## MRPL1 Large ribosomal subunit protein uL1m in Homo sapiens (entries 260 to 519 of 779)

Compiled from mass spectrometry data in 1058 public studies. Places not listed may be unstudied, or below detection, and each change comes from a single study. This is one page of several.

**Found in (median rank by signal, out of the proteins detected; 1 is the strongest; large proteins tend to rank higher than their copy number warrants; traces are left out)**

- CD4+ CAR-T cells [#1900 of 5100 (1 study)]
- Burkitt lymphoma tumor [#1800 of 4900 (1 study)]
- left ventricle [#1900 of 5000 (5 studies, 1100 to 2300)]
- AML cells [#2000 of 5800 (4 studies, 1200 to 2300)]
- amniotic fluid cells [#1400 of 2700 (1 study)]
- HepAD38 cells [#1800 of 4400 (1 study)]
- hepatic progenitor cells [#1500 of 3400 (1 study)]
- 1411H cells [#1200 of 2100 (1 study)]
- A673 cells [#2100 of 5900 (2 studies, 1900 to 2300)]
- A-498 cells [#2300 of 7400 (1 study)]
- right ventricle myocardium [#1400 of 2600 (1 study)]
- podocytes [#1400 of 2900 (1 study)]
- trophectoderm-like cells [#2500 of 8600 (1 study)]
- JSQ-3 cells [#1500 of 3300 (1 study)]
- CaOV3 cells [#1900 of 5000 (1 study)]
- U-87 MG cells [#2300 of 7400 (3 studies, 1600 to 3200)]
- OE33 cells [#1800 of 4600 (2 studies, 1700 to 1900)]
- HEK293A cells [#1800 of 4400 (1 study)]
- KM12 cells [#2000 of 5500 (2 studies, 1700 to 2300)]
- JeKo-1 cells [#2000 of 5500 (1 study)]
- SK-N-BE(2) cells (Homo sapiens with Human alphaherpesvirus 3) [#2000 of 5600 (1 study)]
- OCI-AML3 cells [#1800 of 4300 (3 studies, 1500 to 2400)]
- kidney [#1700 of 3900 (5 studies, 1500 to 3000)]
- lung endothelial cells [#2500 of 8500 (1 study)]
- diffuse intrinsic pontine glioma cells [#1600 of 3300 (1 study)]
- chorionic villi [#1100 of 1500 (1 study)]
- AGS cells [#2000 of 5300 (3 studies, 1900 to 3000)]
- OVCAR-3 cells [#2500 of 8700 (2 studies, 1700 to 3400)]
- HMy2.C1R cells [#2400 of 7700 (1 study)]
- bile duct [#1800 of 4600 (1 study)]
- anterior lens capsule [#2000 of 5500 (1 study)]
- TEX cells [#2200 of 6800 (1 study)]
- HFF-1 cells [#2000 of 5400 (3 studies, 1700 to 2300)]
- retinal pigment epithelium [#2300 of 7100 (1 study)]
- HaCaT cells (Homo sapiens with Human alphaherpesvirus 1) [#2100 of 5800 (1 study)]
- MOLM-13 cells [#2100 of 5800 (3 studies, 1200 to 2200)]
- UM-UC-3 cells [#1800 of 4100 (2 studies, 1200 to 2300)]
- SaOS-2 cells [#2000 of 5400 (2 studies, 1700 to 2400)]
- colon organoids [#2000 of 5400 (2 studies, 1800 to 2200)]
- HaCaT cells [#2100 of 5800 (5 studies, 980 to 3500)]
- A375R cells [#2100 of 5600 (1 study)]
- NUGC cells [#1300 of 2200 (1 study)]
- A549-ACE2 cells (Homo sapiens with Severe acute respiratory syndrome coronavirus 2) [#2100 of 5700 (3 studies, 1400 to 3000)]
- ES-2 cells [#1900 of 4800 (1 study)]
- NIH:OVCAR-3 cells [#1900 of 4900 (1 study)]
- T cells [#1800 of 4400 (5 studies, 1100 to 2800)]
- KG-1a cells [#2100 of 6000 (1 study)]
- fibroblasts (Homo sapiens with Murine respirovirus) [#2400 of 7300 (1 study)]
- HFF-1 cells (Homo sapiens with Human betaherpesvirus 5) [#2000 of 5100 (1 study)]
- MRC-5 cells (Homo sapiens with Simian adenovirus Y25 with Severe acute respiratory syndrome coronavirus 2) [#2100 of 5900 (1 study)]
- hepatocyte-like cells [#1600 of 3300 (1 study)]
- astrocytes [#1800 of 4000 (2 studies, 1600 to 1900)]
- ME-1 cells [#2100 of 5800 (1 study)]
- iPS cells [#1700 of 3800 (4 studies, 1600 to 1900)]
- hematopoietic stem cells [#1600 of 3500 (1 study)]
- HCT-15 cells [#2100 of 5900 (2 studies, 1400 to 2900)]
- lung [#2600 of 8800 (3 studies, 2400 to 5000)]
- PC-3 cells [#2300 of 6600 (8 studies, middle half 1700 to 2700)]
- SK-N-SH cells [#1600 of 3300 (1 study)]
- liver metastasis [#2400 of 7000 (1 study)]
- QBI-293 cells [#2300 of 7000 (1 study)]
- aortic endothelial cells [#2200 of 6100 (2 studies, 2000 to 2400)]
- bone marrow mesenchymal stem cells [#2100 of 5500 (2 studies, 2000 to 2100)]
- DLD-1 cells [#1700 of 3800 (9 studies, middle half 1600 to 1800)]
- hepatic stellate cells [#2300 of 6400 (1 study)]
- SCC61 cells [#1600 of 3300 (1 study)]
- BT-549 cells [#2200 of 5900 (4 studies, 1300 to 2200)]
- WPMY-1 cells [#1600 of 3100 (1 study)]
- Mono-Mac-6 cells [#2200 of 6000 (1 study)]
- Mast97 cells [#2600 of 8700 (1 study)]
- kidney cortex [#1900 of 4600 (2 studies, 1900 to 2000)]
- CD4+ T cells [#2500 of 7700 (2 studies, 840 to 4100)]
- A2780 cells [#2200 of 6100 (4 studies, 1400 to 2800)]
- SK-N-SH cells (Homo sapiens with West Nile virus) [#1600 of 3200 (1 study)]
- QH cells [#1700 of 3500 (1 study)]
- trophectoderm stem cells [#1600 of 3000 (1 study)]
- lung tumor [#2300 of 6600 (3 studies, 2200 to 3400)]
- kidney tubules [#2000 of 5000 (1 study)]
- cardiac endothelial cells [#2600 of 8400 (1 study)]
- iPSC-derived cardiac cells [#2400 of 6800 (1 study)]
- tumor pericytes [#2100 of 5600 (1 study)]
- SIG-M5 cells [#2200 of 5800 (1 study)]
- bladder cancer cell lines [#2000 of 4900 (1 study)]
- liver endothelial cells [#2600 of 8400 (1 study)]
- SK-N-SH cells (Homo sapiens with Japanese encephalitis virus) [#1600 of 3200 (1 study)]
- OCI-AML5 cells [#2200 of 5900 (1 study)]
- cardiac microtissue [#1700 of 3300 (1 study)]
- AMO-1 cells [#1800 of 3900 (2 studies, 1600 to 2000)]
- iPSC-derived neuronal cells [#2500 of 7600 (1 study)]
- SKM-1 cells [#2200 of 6000 (1 study)]
- Hep3B2.1-7 cells [#2300 of 6600 (1 study)]
- A375 cells [#2200 of 6000 (13 studies, middle half 2100 to 2900)]
- U937 cells [#2200 of 5800 (5 studies, 1400 to 2800)]
- MDA-MB-415 cells [#1800 of 4000 (1 study)]
- CCRF-CEM cells [#1700 of 3600 (1 study)]
- A549-ACE2 cells [#2200 of 5700 (3 studies, 1400 to 3200)]
- pancreatic neuroendocrine neoplasm [#2400 of 7000 (1 study)]
- SW1710 cells [#1500 of 2500 (1 study)]
- MDA-MB-468 cells [#2200 of 5600 (5 studies, 1400 to 2400)]
- CD34+ bone marrow cells [#1900 of 4100 (1 study)]
- myocardium [#2300 of 6000 (1 study)]
- left ventricle myocardium [#1500 of 2700 (1 study)]
- LM3 cells [#2100 of 5300 (1 study)]
- Huh-7 Lunet cells [#1500 of 2700 (1 study)]
- EOL-1 cells [#2300 of 5900 (1 study)]
- DKFZ-BT40 cells [#2200 of 5600 (1 study)]
- SUIT-2 cells [#1400 of 2300 (2 studies, 1400 to 1500)]
- SD-1 cells [#2200 of 5700 (1 study)]
- HPNE cells [#2100 of 4900 (1 study)]
- THP-1 macrophages [#2100 of 4900 (7 studies, 1700 to 2600)]
- umbilical vein endothelial cells [#2300 of 5900 (3 studies, 2200 to 3100)]
- N/TERT keratinocytes [#2000 of 4700 (1 study)]
- trophoblast stem cells [#2100 of 5200 (2 studies, 1900 to 2400)]
- LS174T cells [#2100 of 4700 (2 studies, 1500 to 2600)]
- ovarian tumor [#2600 of 7300 (3 studies, 2500 to 2600)]
- WM-266-4 cells [#1500 of 2500 (1 study)]
- HPAF-II cells [#1800 of 3800 (2 studies, 1700 to 2000)]
- stem cell-derived islets [#2100 of 4700 (1 study)]
- KG-1 cells [#2300 of 6000 (1 study)]
- OV231 cells [#2500 of 7200 (1 study)]
- LP-1 cells [#2700 of 8100 (1 study)]
- prostate cancer organoids [#2500 of 7100 (1 study)]
- blood outgrowth endothelial cells [#2800 of 8300 (1 study)]
- glioblastoma stem cells [#1600 of 2900 (2 studies, 970 to 2300)]
- keratinocytes [#2000 of 4200 (5 studies, 1600 to 2000)]
- Hs 766T cells [#1600 of 2700 (1 study)]
- lung adenocarcinoma cells [#2600 of 7100 (2 studies, 1100 to 4000)]
- bone marrow mesenchymal stromal cells [#2100 of 4800 (2 studies, 2100 to 2200)]
- MCF7-TR cells [#1700 of 3100 (1 study)]
- embryoid bodies [#2600 of 7200 (1 study)]
- colorectal cancer organoids [#2400 of 6300 (2 studies, 1900 to 3000)]
- cerebral organoids [#2500 of 6500 (6 studies, 1900 to 3200)]
- UMRC-2 cells [#1500 of 2400 (1 study)]
- subcutaneous adipose tissue [#2100 of 4800 (2 studies, 940 to 3300)]
- brain microvascular endothelial cells [#2200 of 5100 (4 studies, 2100 to 2300)]
- SW1990 cells [#2600 of 7000 (1 study)]
- iPSC-derived astrocytes [#2500 of 6800 (4 studies, 770 to 3900)]
- RERF-LC-KJ cells [#1800 of 3300 (1 study)]
- differentiated neurons [#1700 of 3200 (1 study)]
- HEL cells [#2300 of 5500 (1 study)]
- SCC-25 cells [#1800 of 3300 (1 study)]
- skeletal muscle [#2100 of 4400 (4 studies, 700 to 3500)]
- HEK293 Flp-In cells [#2900 of 8400 (1 study)]
- HGEK-16 gingival keratinocytes (Homo sapiens with Aggregatibacter actinomycetemcomitans) [#1800 of 3300 (1 study)]
- SW48 cells [#1800 of 3400 (1 study)]
- Capan-2 cells [#1500 of 2400 (3 studies, 1300 to 1700)]
- UT-7 cells [#2400 of 5900 (1 study)]
- OVCAR-8 cells [#2500 of 6300 (2 studies, 2400 to 2600)]
- Merkel cell carcinoma xenograft tumor (Homo sapiens with Mus musculus) [#3200 of 11000 (1 study)]
- synovial fibroblasts [#2400 of 6000 (1 study)]
- OCI cells [#1600 of 2600 (1 study)]
- NCI-H660 cells [#3100 of 9500 (1 study)]
- HSMM-C3 cells [#2000 of 4100 (1 study)]
- metastatic pancreatic ductal adenocarcinoma tumor [#2600 of 7000 (1 study)]
- MOLT-16 cells [#1800 of 3400 (1 study)]
- HGEK-16 gingival keratinocytes [#1800 of 3100 (1 study)]
- medulloblastoma [#2800 of 7700 (2 studies, 2300 to 3200)]
- SeAx cells [#1900 of 3500 (1 study)]
- K029A cells [#2500 of 6300 (1 study)]
- OPM-2 cells [#2900 of 8100 (1 study)]
- primary hepatocytes [#2300 of 5400 (2 studies, 2300 to 2400)]
- 2102Ep cells [#1800 of 3200 (1 study)]
- AsPC-1 cells [#2000 of 4000 (3 studies, 1500 to 2200)]
- AC16 cells [#2600 of 6500 (2 studies, 2100 to 3000)]
- hTERT RPE-1 cells [#2700 of 7100 (3 studies, 1600 to 2800)]
- NCI-H929 cells [#2900 of 8500 (1 study)]
- hepatocytes [#2100 of 4300 (6 studies, 1700 to 2600)]
- fibroblasts [#2600 of 6800 (5 studies, 1900 to 2700)]
- osteoblasts [#2700 of 7100 (1 study)]
- CHME3 cells [#2000 of 3800 (1 study)]
- skeletal muscle fibers [#1500 of 2200 (2 studies, 1400 to 1600)]
- P12-ICHIKAWA cells [#1900 of 3300 (1 study)]
- endothelial cells [#2100 of 4300 (1 study)]
- HPDE cells [#1600 of 2500 (1 study)]
- BT40 cells [#2200 of 4600 (1 study)]
- U251 cells [#2600 of 6600 (2 studies, 1900 to 3400)]
- DKFZ-BT66 cells [#2400 of 5700 (1 study)]
- HFFF-TERT fibroblasts (Homo sapiens with Human betaherpesvirus 5) [#2700 of 7000 (2 studies, 2600 to 2800)]
- SUP-T1 cells [#1800 of 3100 (1 study)]
- H1792 cells [#1700 of 2900 (1 study)]
- carotid atherosclerotic plaque [#2200 of 4400 (1 study)]
- UPMM2 cells [#1800 of 3000 (1 study)]
- organotypic epidermis [#2700 of 6700 (1 study)]
- pancreas [#2600 of 6300 (2 studies)]
- skeletal muscle myotubes [#1900 of 3400 (2 studies, 1700 to 2200)]
- RPE1 cells [#2200 of 4600 (3 studies, 1900 to 2500)]
- SNU-387 cells [#2600 of 6300 (2 studies, 2400 to 2800)]
- NBL-S cells [#2000 of 3900 (1 study)]
- HFFF-TERT fibroblasts [#2700 of 6900 (2 studies, 2000 to 3400)]
- interventricular septum [#2400 of 5400 (1 study)]
- NCI-H1568 cells [#2800 of 7200 (1 study)]
- HPB-ALL cells [#1900 of 3200 (1 study)]
- bronchial epithelial cells [#2000 of 3700 (1 study)]
- HSB-2 cells [#1900 of 3300 (1 study)]
- iPSC-derived midbrain dopaminergic neurons [#2700 of 6800 (2 studies, 2600 to 2800)]
- urinary bladder [#1800 of 3100 (2 studies, 800 to 2900)]
- HK-2 cells [#2300 of 4600 (2 studies, 2100 to 2400)]
- HGEK-16 gingival keratinocytes (Homo sapiens with Aggregatibacter aphrophilus with Aggregatibacter actinomycetemcomitans) [#1900 of 3300 (1 study)]
- HFFF-TERT fibroblasts (Homo sapiens with Vaccinia virus) [#2800 of 6900 (2 studies, 2000 to 3500)]
- KARPAS-45 cells [#1900 of 3400 (1 study)]
- iPSC-derived midbrain progenitor cells [#2700 of 6700 (1 study)]
- MRC-5 cells [#2300 of 4700 (2 studies, 2200 to 2400)]
- pluripotent stem cells [#2500 of 5600 (1 study)]
- endothelial colony forming cells [#3100 of 8300 (1 study)]
- UPMD2 cells [#1900 of 3200 (1 study)]
- foreskin fibroblasts [#2400 of 5100 (2 studies, 2100 to 2700)]
- TIG-3 cells [#2700 of 6700 (1 study)]
- hepatocyte spheroids [#1900 of 3200 (3 studies, 1900 to 2000)]
- pancreatic tumor [#3100 of 8200 (2 studies, 2400 to 3800)]
- JJN-3 cells [#3100 of 8400 (1 study)]
- breast tumor [#2300 of 4700 (4 studies, 1800 to 3200)]
- iPSC-derived microglia [#2800 of 6700 (2 studies, 2600 to 3000)]
- mesangial cells [#2800 of 6800 (1 study)]
- exocrine pancreas parenchyma [#2600 of 5900 (1 study)]
- kidney tubulointerstitium [#2800 of 6800 (1 study)]
- WaGa cells (Homo sapiens with Merkel cell polyomavirus) [#2200 of 4200 (1 study)]
- Caki-1 cells [#1800 of 2800 (2 studies, 1400 to 2200)]
- MD55A3 cells [#3000 of 7700 (1 study)]
- placenta barrier model [#2900 of 7000 (1 study)]
- LN-229 cells [#1800 of 2900 (1 study)]
- urothelial tumoroids [#2100 of 3800 (1 study)]
- adrenal gland [#2700 of 6300 (3 studies, 1900 to 4400)]
- activated CD4+ T cells [#2000 of 3400 (1 study)]
- HPAC cells [#2200 of 4300 (2 studies, 1500 to 2900)]
- mammary epithelial and breast cancer cell lines [#2300 of 4300 (1 study)]
- NB4 cells [#2400 of 4900 (2 studies, 2300 to 2500)]
- HGEK-16 gingival keratinocytes (Homo sapiens with Aggregatibacter aphrophilus) [#2000 of 3300 (1 study)]
- mesenchymal stem cells [#2700 of 6300 (3 studies, 1100 to 3000)]
- ARPE-19 cells [#2800 of 6600 (2 studies, 2500 to 3100)]
- intracellular in epithelial cells (Pseudomonas aeruginosa with Homo sapiens) [#2200 of 4200 (1 study)]
- UPMM3 cells [#2000 of 3200 (1 study)]
- iPSC-derived retinal pigment epithelium [#3000 of 7600 (1 study)]
- cardiac organoids [#2500 of 5200 (2 studies, 2300 to 2800)]
- dermal fibroblasts [#2700 of 5800 (7 studies, 1900 to 4000)]
- cancer-associated fibroblasts [#2900 of 6700 (2 studies, 2500 to 3300)]
- CD4+CCR6+ T cells [#2500 of 5000 (1 study)]
- Ishikawa cells [#2600 of 5400 (2 studies, 2300 to 2900)]
- coronary artery smooth muscle cells [#2200 of 4000 (1 study)]
- colon [#2300 of 4300 (5 studies, 1100 to 2900)]
- pancreatic duct-like organoids [#2500 of 5200 (2 studies, 2200 to 2800)]
- 451Lu cells [#2200 of 4000 (1 study)]
- RPTEC/TERT1 cells [#2000 of 3300 (2 studies, 1800 to 2300)]
- SK-N-BE(2)-C cells [#2400 of 4700 (1 study)]
- brown adipocytes [#2000 of 3100 (1 study)]
- colorectal adenoma [#2600 of 5200 (2 studies, 2400 to 2700)]
- granulosa cells [#2200 of 4000 (2 studies, 2200 to 2300)]
- peripheral blood leukocytes [#2300 of 4100 (1 study)]
- induced regulatory T cells [#2100 of 3500 (1 study)]
- tumor [#2800 of 6200 (1 study)]
- BeWo b30 cells [#2300 of 4000 (1 study)]
- medulloblastoma tumor [#3300 of 8300 (1 study)]
- C-28/I2 cells [#2200 of 3800 (1 study)]
- iPSC-derived cortical neurons [#2700 of 5500 (2 studies, 1900 to 3400)]
- skin fibroblasts [#2600 of 5000 (4 studies, 2500 to 3500)]
- C3A cells [#2100 of 3400 (1 study)]
- Expi293F cells [#2100 of 3400 (1 study)]
- iPSC-derived dopaminergic neurons [#3400 of 8800 (1 study)]
- hESC-derived organoids [#3100 of 7200 (1 study)]
- iPSC-derived cardiomyocyte differentiation culture [#2400 of 4400 (1 study)]
- H4 neuroglioma cells [#2100 of 3500 (1 study)]